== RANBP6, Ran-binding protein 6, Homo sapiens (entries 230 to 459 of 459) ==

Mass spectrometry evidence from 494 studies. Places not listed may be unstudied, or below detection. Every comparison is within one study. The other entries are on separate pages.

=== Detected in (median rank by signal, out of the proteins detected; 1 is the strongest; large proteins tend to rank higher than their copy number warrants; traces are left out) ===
- Caco-2 cells (Homo sapiens with Severe acute respiratory syndrome coronavirus 2): #3800 of 7400 (1 study)
- Merkel cell carcinoma xenograft tumor (Homo sapiens with Mus musculus): #4600 of 11000 (1 study)
- OE33 cells: #3300 of 5500 (1 study)
- giant cell tumor of bone cells: #3700 of 7000 (1 study)
- synovial membrane: #3700 of 7000 (1 study)
- astrocytes (Homo sapiens with Severe acute respiratory syndrome coronavirus 2): #3300 of 5600 (1 study)
- SW1990 cells: #3700 of 7000 (1 study)
- U-87 MG cells: #4000 of 7900 (2 studies, 3800 to 4100)
- hepatocytes: #3000 of 4700 (2 studies, 2800 to 3300)
- A549-ACE2 cells (Homo sapiens with Severe acute respiratory syndrome coronavirus 2): #3400 of 5700 (1 study)
- keratinocytes: #3100 of 4900 (1 study)
- HPAC cells: #3500 of 6100 (1 study)
- EGI-1 cells: #3400 of 5800 (1 study)
- T47D cells: #3600 of 6200 (2 studies, 3400 to 3700)
- LP-1 cells: #4100 of 8100 (1 study)
- aortic smooth muscle cells: #3300 of 5300 (1 study)
- organotypic epidermis: #3700 of 6700 (1 study)
- iPSC-derived myoblasts: #3400 of 5700 (1 study)
- pericytes (Homo sapiens with Human immunodeficiency virus 1 with Severe acute respiratory syndrome coronavirus 2): #3700 of 6500 (1 study)
- HLE-B3 cells: #3100 of 4600 (1 study)
- iPSC-derived cardiomyocytes: #3700 of 6500 (3 studies, 2600 to 4800)
- fibroblasts: #3900 of 7300 (3 studies, 3100 to 4900)
- colorectal tumor: #4600 of 10000 (1 study)
- HMC3 cells: #4100 of 8100 (2 studies, 3900 to 4400)
- SK-N-BE(2) cells (Homo sapiens with Human alphaherpesvirus 3): #3500 of 5600 (1 study)
- MDA-MB-231-LM2 cells: #3500 of 5600 (1 study)
- synovial fibroblasts: #3600 of 6000 (1 study)
- umbilical vein endothelial cells: #3600 of 5900 (2 studies, 3500 to 3700)
- HCT-15 cells: #3400 of 5400 (1 study)
- KYSE-270 cells: #4300 of 8300 (1 study)
- K562 cells: #4000 of 7100 (13 studies, middle half 3100 to 4800)
- 22Rv1 cells: #3600 of 6000 (5 studies, 2800 to 4400)
- HEK293T cells: #4000 of 7100 (14 studies, middle half 3400 to 4200)
- telencephalic organoids: #3700 of 5900 (1 study)
- left ventricle: #3900 of 6700 (2 studies, 3600 to 4300)
- Flp-In T-REx 293 cells: #4400 of 8300 (1 study)
- MV4-11 cells: #4100 of 7400 (3 studies, 1900 to 4400)
- pericytes (Homo sapiens with Severe acute respiratory syndrome coronavirus 2): #3900 of 6500 (1 study)
- DLD-1 cells: #4500 of 8900 (3 studies, 3300 to 5400)
- head and neck squamous cell carcinoma tumor: #4600 of 9200 (1 study)
- OV231 cells: #4100 of 7200 (1 study)
- QBI-293 cells: #4000 of 7000 (1 study)
- NB4 cells: #3700 of 6000 (1 study)
- Calu-3 cells (Homo sapiens with Severe acute respiratory syndrome coronavirus 2): #4200 of 7400 (2 studies, 3300 to 5000)
- Mast97 cells: #4500 of 8700 (1 study)
- glioma stem cells: #4500 of 8500 (2 studies, 3900 to 5100)
- VCaP cells: #4100 of 7100 (1 study)
- ARPE-19 cells: #4500 of 8300 (1 study)
- IGROV1 cells: #3500 of 5200 (1 study)
- MAST109 cells: #4600 of 8700 (1 study)
- osteoblasts: #4200 of 7100 (1 study)
- embryonic stem cells: #4800 of 9300 (2 studies, 4100 to 5500)
- A549-ACE2 cells (Homo sapiens with Severe acute respiratory syndrome-related coronavirus): #3800 of 5700 (1 study)
- osteosarcoma cells: #4200 of 7100 (1 study)
- myocardium: #3900 of 6000 (1 study)
- SUM159PT cells: #3800 of 5600 (5 studies, 2900 to 4300)
- iPSC-derived microglia: #4000 of 6500 (1 study)
- TEX cells: #4100 of 6800 (1 study)
- Panc 10.05 cells: #3800 of 5500 (1 study)
- KCNR cells: #4700 of 8700 (1 study)
- A549 cells: #4400 of 7500 (10 studies, middle half 3700 to 4800)
- HFFF-TERT fibroblasts (Homo sapiens with Vaccinia virus): #4200 of 6900 (2 studies, 3600 to 4900)
- IMR-90 cells: #4400 of 7500 (1 study)
- SW480 cells: #4800 of 8500 (3 studies, 4100 to 6300)
- 293T cells: #4500 of 7600 (1 study)
- SK-N-BE(2) cells: #4200 of 6800 (2 studies, 3400 to 5100)
- cultured breast cell line: #4300 of 6900 (1 study)
- hepatic stellate cells: #4100 of 6400 (1 study)
- 293T cells (Homo sapiens with Severe acute respiratory syndrome coronavirus 2): #4500 of 7600 (1 study)
- HFFF-TERT fibroblasts (Homo sapiens with human cytomegalovirus): #3900 of 5800 (1 study)
- HFFF-TERT fibroblasts: #4300 of 6900 (2 studies, 3700 to 4900)
- SK-MEL-28 cells: #5400 of 11000 (1 study)
- iPSC-derived retinal pigment epithelium: #4600 of 7600 (1 study)
- N/TERT-1 keratinocytes: #4400 of 6900 (1 study)
- Ishikawa cells: #4300 of 6800 (1 study)
- vertebra: #4000 of 5700 (1 study)
- SW620 cells: #4700 of 7900 (1 study)
- COR-L24 cells: #4900 of 8500 (1 study)
- iPSC-derived midbrain progenitor cells: #4300 of 6700 (1 study)
- articular chondrocytes: #4500 of 7200 (1 study)
- cholangiocytes: #4600 of 7500 (1 study)
- A549-hACE2 cells: #4400 of 6700 (1 study)
- proximal tubular epithelial cells: #4300 of 6400 (1 study)
- MDA-MB-231 cells: #4500 of 7000 (9 studies, middle half 4100 to 5200)
- Huh7 cells (Homo sapiens with Severe acute respiratory syndrome coronavirus 2): #4700 of 7600 (1 study)
- OCI-AML2 cells: #4200 of 6100 (1 study)
- T-REx-293 cells: #5100 of 8900 (1 study)
- NALM-6 cells: #4900 of 8100 (1 study)
- A549-hACE2 cells (Homo sapiens with Severe acute respiratory syndrome coronavirus 2): #4400 of 6700 (1 study)
- LS180 cells: #5700 of 11000 (1 study)
- prostate cancer organoids: #4600 of 7100 (1 study)
- pancreatic neuroendocrine neoplasm: #4600 of 7000 (1 study)
- induced pluripotent stem cells: #4900 of 8000 (7 studies, 3700 to 6000)
- OVCAR-8 cells: #4500 of 6600 (1 study)
- retinal pigment epithelium: #4700 of 7100 (1 study)
- lung: #5300 of 8800 (3 studies, 3300 to 5900)
- fibroblasts (Homo sapiens with Murine respirovirus): #4900 of 7300 (1 study)
- iPSC-derived macrophages: #5500 of 9100 (1 study)
- pancreatic tumor: #5200 of 8200 (2 studies, 4800 to 5700)
- TT cells: #5200 of 8100 (1 study)
- foreskin fibroblasts: #5000 of 7200 (1 study)
- MDA-MB-468 cells: #6200 of 11000 (1 study)
- EA.hy926 cells: #5300 of 7900 (2 studies, 4400 to 6200)
- mobilized peripheral blood CD34+ cells: #5500 of 8300 (1 study)
- SW1463 cells: #5600 of 8600 (1 study)
- HT-29 cells: #6000 of 9400 (2 studies, 5300 to 6700)
- embryoid bodies: #6100 of 9500 (1 study)
- PSN1 cells: #5900 of 8900 (1 study)

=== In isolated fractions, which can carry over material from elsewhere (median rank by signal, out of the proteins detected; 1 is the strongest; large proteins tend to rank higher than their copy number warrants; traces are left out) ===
- P493-6 cells, membranes: #200 of 2700 (1 study)
- HEK293 cells, soluble fraction: #900 of 4300 (1 study)
- neuroblastoma xenograft, plasma membrane: #1200 of 4500 (1 study)
- RPE1 cells, chromatin: #1200 of 4600 (1 study)
- glioblastoma cells, mitochondria-associated membranes: #1800 of 7500 (1 study)

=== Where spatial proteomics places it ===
- mitochondrion (UniProt gives cytoplasm and nucleus): NCI-H1568 cells, NCI-H727 cells, MRC-5 cells, HEK293 cells, SGBS adipocytes
- mitochondrial membrane (UniProt gives cytoplasm and nucleus): HCC827 cells
- chromatin: CFBE41o- cells

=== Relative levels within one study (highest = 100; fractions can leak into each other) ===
- HCC1954 cells 100, HCC1937 cells 61, BT-549 cells 55, HCC70 cells 48, down to SK-BR-3 cells 24
- HCC38 cells 100, T47D cells 54, MDA-MB-157 cells 53, BT-20 cells 45, down to MCF7 cells 35
- HCC2157 cells 100, SUM185PE cells 79, BT-549 cells 73, HCC1599 cells 71, down to MDA-MB-468 cells 37
- RKO cells 100, induced pluripotent stem cells 30, HT-29 cells 17
- UT-7 cells 100, HEL92.1.7 cells 64, NB4 cells 46, OCI-AML2 cells 35, down to ME-1 cells 4
- BE-13 cells 100, PEER cells 95, P30-OHKUBO cells 76, PF-382 cells 75, down to TALL-104 cells 31
- KYSE-270 cells 100, COR-L24 cells 82, TT cells 57, SU.86.86 cells 17
- HUVEC 100, iPSC-derived endothelial cells 77, induced pluripotent stem cells 15
- RPE1 cells 100, U2OS cells 97, HEK293T cells 61, HCT116 cells 57
- BLM cells 100, LPS141 cells 72, Jurkat cells 64, SK-MEL-147 cells 64, down to K562 cells 28
- MIA PaCa-2 cells 100, HPAC cells 81, SW1990 cells 76, Panc 10.05 cells 60, down to PANC-1 cells 13
- RKO cells 100, U2OS cells 78, GAMG cells 63, LNCaP cells 56, down to Jurkat cells 6
- fractions of neural stem cells: cytosol 100, whole 78, nucleus 47

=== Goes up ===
- TYW2 knockout vs wild type [human A375 melanoma cells]: 1.6x (n=6)
- NS1 G184R vs NS1 G184 virus (F103/M106 background) [human A549 cells]: 1.7x (n=6)
- NS1 G184R vs NS1 G184 virus (dsRNA-binding mutant, F103/M106 background) [human A549 cells]: quantified only in dsRBD mutant FM G184R (n=6)
- influenza A virus infection (18 h) vs mock [human A549 cells]: 1.7x (n=3)
- EBV infection (2 days) vs uninfected [primary B cells isolated from human peripheral blood and cultured]: 2.2x (n=3)
- EBV infection (4 days) vs uninfected [primary B cells isolated from human peripheral blood and cultured]: 2.4x (n=3)
- EBV infection (14 days) vs uninfected [primary B cells isolated from human peripheral blood and cultured]: 2.1x (n=3)
- EBV infection (28 days) vs uninfected [primary B cells isolated from human peripheral blood and cultured]: 2.2x (n=3)
- day 25 vs day 0 of differentiation [human cerebral organoids derived from stem cells]: 1.5x (n=4)
- day 43 vs day 0 of differentiation [human cerebral organoids derived from stem cells]: 1.7x (n=4)
- day 70 vs day 0 of differentiation [human cerebral organoids derived from stem cells]: 2.1x (n=4)
- day 120 vs day 0 of differentiation [human cerebral organoids derived from stem cells]: 1.9x (n=4)
- neurons vs neural progenitor cells [cortical neurons differentiated from human induced pluripotent stem cells vs neural progenitor cells differentiated from human induced pluripotent stem cells]: quantified only in Neurons (n=6)
- cortical organoids (IDMA medium) vs undifferentiated iPSCs [10-week cortical organoids differentiated from human induced pluripotent stem cells vs human induced pluripotent stem cells (UCLiOO017-A-1 line)]: 19x (n=3)
- cortical organoids (BrainPhys medium) vs undifferentiated iPSCs [10-week cortical organoids differentiated from human induced pluripotent stem cells vs human induced pluripotent stem cells (UCLiOO017-A-1 line)]: 16x (n=3)
- FBL knockdown vs scrambled control, 96 h [cultured human cells]: 1.8x (n=3)
- 14 days of differentiation (PBS) vs undifferentiated [human neural stem cells differentiated in culture for 14 days vs human neural stem cells in culture]: 1.5x (n=3)
- HSV-1 infection 48 h vs 0 h [human gingival fibroblasts cultured in vitro]: 1.6x (n=3)
- 5 µM FRB44 vs untreated [patient-derived GNS166 glioma stem cells cultured as adherent neural stem cell cultures]: 1.7x (n=4)
- 5 µM FRB56 vs untreated [patient-derived GNS166 glioma stem cells cultured as adherent neural stem cell cultures]: 2.1x (n=4)
- heat shock vs control [crude chromatin fraction of human HEK293 cells]: 2.1x (n=3)
- heat shock followed by recovery vs control [crude chromatin fraction of human HEK293 cells]: 1.8x (n=3)
- MG132 vs DMSO in cysteine-free medium [human HEK293T cells]: 1.8x (n=4)
- follistatin vs untreated [human embryonic stem cell-derived skeletal muscle myotubes (GENEA016 line) differentiated in culture]: 1.9x (n=3)
- HCMV infection (72 h) vs mock, in wild-type cells [human HFF-1 foreskin fibroblasts]: 2x (n=4)
- HCMV infection (48 h) vs mock, in ZAP knockout cells [human HFF-1 foreskin fibroblasts]: 1.6x (n=4)
- HCMV infection (72 h) vs mock, in ZAP knockout cells [human HFF-1 foreskin fibroblasts]: 1.7x (n=4)
- Ngn2-induced neurons (18 days) vs hiPSCs [human hiPSC-derived Ngn2-induced neurons vs human hiPSCs]: 5.7x (n=2)
- FAM134A/B/C triple knockout vs wild type [day-12 induced neurons derived from human H9 embryonic stem cells]: 1.4x (n=3)
- FAM134A/B/C, TEX264 and CCPG1 quintuple knockout vs wild type [day-12 induced neurons derived from human H9 embryonic stem cells]: 1.7x (n=3)
- CCPG1 loss added to FAM134A/B/C and TEX264 quadruple knockout (quintuple vs quadruple knockout) [day-12 induced neurons derived from human H9 embryonic stem cells]: 1.4x (n=3)
- 9 days of differentiation vs undifferentiated iPSCs [human iPSC-derived NGN2-induced glial-free excitatory neurons (igNeurons) differentiated from iPSCs]: 1.7x (n=3)
- day 40 neurons vs undifferentiated iPSCs [human iPSC-derived NGN2-induced glial-free excitatory neurons (igNeurons) differentiated from iPSCs]: 3.1x (n=3)
- day 7 of neuronal induction vs undifferentiated iPSCs [human iPSC-derived cells carrying doxycycline-inducible NGN2, cultured feeder-free]: 5.8x (n=3)
- day 14 of neuronal induction vs undifferentiated iPSCs [human iPSC-derived cells carrying doxycycline-inducible NGN2, cultured feeder-free]: 5.3x (n=3)
- day 60 vs day 5 of maturation, cTnC D65A mutant [human iPSC-derived cardiomyocytes]: 4.9x (n=3)
- iPSC-derived endothelial cells (day 21) vs undifferentiated iPSCs [human iPSC-derived endothelial cells vs human induced pluripotent stem cells]: 5x (n=3)
- day 3 of neuronal differentiation vs undifferentiated iPSCs [human KOLF2.1J iPSCs differentiated into neurons in culture]: 3.9x (n=5)
- day 7 of neuronal differentiation vs undifferentiated iPSCs [human KOLF2.1J iPSCs differentiated into neurons in culture]: 4.9x (n=5)
- day 10 of neuronal differentiation vs undifferentiated iPSCs [human KOLF2.1J iPSCs differentiated into neurons in culture]: 5.4x (n=5)
- day 14 of neuronal differentiation vs undifferentiated iPSCs [human KOLF2.1J iPSCs differentiated into neurons in culture]: 5.8x (n=5); this study has 2 more such comparisons
- day 7 of differentiation vs day 0 iPSCs [human Ff-I01 iPSCs differentiated into hepatocyte-like cells in 2D culture]: 1.4x (n=3)
- day 9 of differentiation vs day 0 iPSCs [human Ff-I01 iPSCs differentiated into hepatocyte-like cells in 2D culture]: 1.6x (n=3)
- day 11 of differentiation vs day 0 iPSCs [human Ff-I01 iPSCs differentiated into hepatocyte-like cells in 2D culture]: 1.7x (n=3)
- day 13 of differentiation vs day 0 iPSCs [human Ff-I01 iPSCs differentiated into hepatocyte-like cells in 2D culture]: 2.1x (n=3); this study has 2 more such comparisons
- erdafitinib-resistant vs parental [human JMSU1 bladder cancer cells]: 1.7x (n=3)
- LNCaP prostate cancer cells vs benign RWPE-1 cells, both in MEM [human LNCaP prostate cancer cells vs human RWPE-1 benign prostate epithelial cells]: 1.9x (n=3)
- day 15 of differentiation vs day 0, wild type [human LUHMES cells differentiated towards neurons in culture]: 1.9x (n=3)
- FGF2 (24 h) vs control [human MCF-7 breast cancer cells]: quantified only in FGF2 24 h (n=3)
- FGF4 (24 h) vs control [human MCF-7 breast cancer cells]: quantified only in FGF4 24 h (n=3)
- long-term estrogen deprivation vs parental regular medium [human MCF7 breast cancer cells]: 1.6x (n=3)
- 5 uM brequinar (7 days) vs DMSO [human PaTu-8902 pancreatic cancer cells]: 1.7x (n=3)
- PC3 prostate cancer cells vs benign RWPE-1 cells, both in MEM [human PC3 prostate cancer cells vs human RWPE-1 benign prostate epithelial cells]: 2x (n=3)
- VZV infection (48 h) vs uninfected [human SK-N-BE2 neuroblastoma cells]: 1.6x (n=12)
- MZ1-resistant vs parental [human SUM159 breast cancer cells]: 1.7x (n=4)
- 2% DMSO vs N2B27 medium without DMSO [human naive pluripotent stem cells differentiated in 2D culture toward trophectoderm]: 2x
- 32 °C vs 37 °C in CPSF6 knockdown cells [human U-2 OS osteosarcoma cells]: 1.6x (n=4)

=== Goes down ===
- covalent PIN1 inhibitor CL41 vs DMSO [cultured human cells]: 1.3x (n=2)
- 30 days of differentiation vs undifferentiated stem cells [human neocortex-derived neuroepithelial stem cell cultures]: 2.3x (n=3)
- 60 days of differentiation vs undifferentiated stem cells [human neocortex-derived neuroepithelial stem cell cultures]: 2.2x (n=3)
- 90 days of differentiation vs undifferentiated stem cells [human neocortex-derived neuroepithelial stem cell cultures]: 2.4x (n=3)
- 120 days of differentiation vs undifferentiated stem cells [human neocortex-derived neuroepithelial stem cell cultures]: 1.9x (n=2)
- Alzheimer's disease (Braak 4-6) vs non-demented controls (Braak 0-3) [frontal cortex tissue homogenates from human donors]: 1.5x (n=30)
- cerebral amyloid angiopathy vs non-demented controls (Braak 0-3) [frontal cortex tissue homogenates from human donors]: 1.6x (n=5)
- NUP58 hypomorphic mutant clones vs empty vector control, both early passage [human HAP1 cells]: 1.5x (n=3)
- MRPS27 knockout vs wild type [human HEK293 cells]: quantified only in wild-type (n=4)
- 14 days on 2D polystyrene vs day 0 [CD34-positive hematopoietic stem cells from mobilized peripheral blood of healthy donors, expanded in vitro]: 2.4x (n=4)
- 14 days on 3D PDMS scaffolds vs day 0 [CD34-positive hematopoietic stem cells from mobilized peripheral blood of healthy donors, expanded in vitro]: 1.9x (n=4)
- narciclasine (24 h) vs DMSO [human HMC3 microglial cells]: 1.7x (n=3)
- induced hepatocytes vs iPSCs, both control [induced hepatocytes differentiated from human iPSCs in culture vs human induced pluripotent stem cells]: 1.6x (n=5)
- day 2 vs day 0 of neuronal differentiation [H9 human embryonic stem cells differentiating into induced neurons by NGN2 induction]: 1.3x (n=2)
- day 4 vs day 0 of neuronal differentiation [H9 human embryonic stem cells differentiating into induced neurons by NGN2 induction]: 1.5x (n=2)
- day 6 vs day 0 of neuronal differentiation [H9 human embryonic stem cells differentiating into induced neurons by NGN2 induction]: 1.4x (n=2)
- day 8 vs day 0 of neuronal differentiation [H9 human embryonic stem cells differentiating into induced neurons by NGN2 induction]: 2x (n=2); this study has 2 more such comparisons
- iPSC 201B7 vs parental dermal fibroblasts [human induced pluripotent stem cells 201B7 vs human dermal fibroblasts HDF1388 in culture]: 2.8x (n=3)
- apical-out suspension culture vs Matrigel culture, both in differentiation medium for 6 days [human jejunal enteroids derived from adult stem cells]: 2.7x (n=4)
- aortic valve stenosis vs mitral valve regurgitation [left ventricular myocardial tissue of human adults]: 1.6x (n=17)
- M1 macrophages vs monocytes [monocyte-derived myeloid cells from healthy human blood donors vs monocytes from healthy human blood donors]: 3.5x (n=3)
- M2 macrophages vs monocytes [monocyte-derived myeloid cells from healthy human blood donors vs monocytes from healthy human blood donors]: 3.8x (n=3)
- radioresistant OE33R vs parental radiosensitive OE33P [human OE33 oesophageal adenocarcinoma cells]: 2.5x (n=4)
- day 18 vs day 0 of neuronal induction, 2D culture [human ReNcell neural stem cells differentiated into neurons]: 1.3x (n=2)
- 500 nM decitabine vs untreated [human SKOV3-IP1 ovarian cancer cells]: 2.7x (n=3)
- TNF plus cycloheximide (24 h) vs before treatment [culture supernatant of human THP-1 cells]: 3.1x (n=4)
- 10 µM ALGERNON (72 h) vs untreated [human U251 glioblastoma cells]: 2x (n=3)
- temozolomide for 6 days vs untreated [human U251 glioblastoma cells under continuous temozolomide treatment]: 1.6x (n=5)
- EL133 vs DMSO [human U2OS cells]: 2.1x (n=4)
- EL133 vs Bardoxolone [human U2OS cells]: 1.7x (n=4)
- reconditioning with whole blood vs decellularized [tissue-engineered human veins]: 1.8x (n=15)

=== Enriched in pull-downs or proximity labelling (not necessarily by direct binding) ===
- lysosomal APEX2 (LAMP1) vs cytosolic APEX2 (NES) [streptavidin pull-downs of APEX2-biotinylated proteins from human HEK293T cells]: 3.7x (n=3)
- TOMM22-FLAG pull-down vs empty vector pull-down, both after tBu-PhoX crosslinking [anti-FLAG pull-downs from mitochondria of human HEK293T cells]: quantified only in TOMM22-FLAG crosslinked (n=5)

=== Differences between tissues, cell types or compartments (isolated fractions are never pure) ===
- foreskin fibroblasts vs H9 embryonic stem cells [Homo sapiens]: 1.4x higher (n=3)
- nuclear vs cytoplasmic fraction, mock-infected [Homo sapiens foreskin fibroblasts]: 2.1x higher (n=3)
- HUVECs vs iPSCs [Homo sapiens]: 6.5x higher (n=3)
- nucleus vs whole cell input [human neural stem cells]: 1.7x lower (n=4)
- nucleus vs cytosol [human neural stem cells]: 2.1x lower (n=4)
- hSYN1::dTomato+ neurons vs SOX2::EGFP+ progenitors at day 40 [Homo sapiens]: 1.7x higher (n=3)
- hSYN1::dTomato+ neurons vs SOX2::EGFP+ progenitors at day 60 [Homo sapiens]: 1.7x higher (n=3)
- hSYN1::dTomato+ neurons vs SOX2::EGFP+ progenitors at day 90 [Homo sapiens]: 1.6x higher (n=3)
- hSYN1::dTomato+ neurons vs SOX2::EGFP+ progenitors at day 120 [Homo sapiens]: 1.5x higher (n=3)
- islets vs exocrine tissue, non-pregnant [Homo sapiens]: 3.3x higher (n=6)
- RKO cells vs iPSCs [Homo sapiens]: 3.4x higher (n=3)